# Human HEK293T proteins co-purifying with rabies virus SAD strain phosphoprotein P (wild type)

Rabies virus phosphoprotein P is a viral polymerase cofactor that also blocks the host interferon response. Here, wild-type P from the SAD strain was expressed in human HEK293T kidney-derived cells and pulled down with its binding partners. The result was compared with a negative-control pull-down to find host proteins that associate with P. TBK1 is a kinase at the junction of several pathways that lead to interferon induction.

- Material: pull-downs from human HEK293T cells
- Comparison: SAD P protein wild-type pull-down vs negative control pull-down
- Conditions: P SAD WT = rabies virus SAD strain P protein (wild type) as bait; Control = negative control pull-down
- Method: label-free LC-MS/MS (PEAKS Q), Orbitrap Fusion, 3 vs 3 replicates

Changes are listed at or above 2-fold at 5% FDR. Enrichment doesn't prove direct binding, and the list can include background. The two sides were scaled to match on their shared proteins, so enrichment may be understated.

Of 1052 proteins compared, 21 were enriched.

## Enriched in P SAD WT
Dynein light chain 1, cytoplasmic (DYNLL1): 65×, 3/3 agree; DNA primase large subunit (PRIM2): 38×, 2/2 agree; Serine/threonine-protein kinase TBK1 (TBK1): 13×, 3/3 agree; Ras-related protein Rab-13 (RAB13): 11×, 3/3 agree; Mannosyl-oligosaccharide glucosidase (MOGS): 11×, 3/3 agree; Ras-related protein Rab-11B (RAB11B): 7.2×, 3/3 agree; Heat shock 70 kDa protein 1B (HSPA1B): 6.1×, 3/3 agree; Ras-related protein Rap-1b-like protein (RAP1BL): 5.5×, 3/3 agree; Pre-mRNA-splicing factor RBM22 (RBM22): 4.4×, 3/3 agree; Antiviral innate immune response receptor RIG-I (RIGI): 4×, 3/3 agree; Transcription elongation factor A protein 1 (TCEA1): 4×, 3/3 agree; mRNA export factor RAE1 (RAE1): 3.8×, 3/3 agree; GTPase NRas (NRAS): 3.8×, 3/3 agree; Heat shock protein 105 kDa (HSPH1): 3×, 3/3 agree; ATP-dependent RNA helicase DDX18 (DDX18): 2.9×, 3/3 agree; Ribosomal oxygenase 2 (RIOX2): 2.8×, 3/3 agree; Heat shock-related 70 kDa protein 2 (HSPA2): 2.8×, 3/3 agree; Ribonuclease inhibitor (RNH1): 2.7×, 3/3 agree; GTPase KRas (KRAS): 2.7×, 3/3 agree; Nuclear ubiquitous casein and cyclin-dependent kinase substrate 1 (NUCKS1): 2.3×, 3/3 agree; Small acidic protein (SMAP): 2.2×, 3/3 agree.

Dynein light chain 1 (DYNLL1, also called LC8) is a well-established rabies P binding partner, and its strong enrichment supports the specificity of the purification. TBK1 and the RNA sensor RIG-I are also enriched, tying P to the interferon-induction machinery. Several HSP70-family chaperones and small Ras/Rab GTPases co-purify as well; chaperones often bind overexpressed proteins, so their presence need not reflect a specific interaction.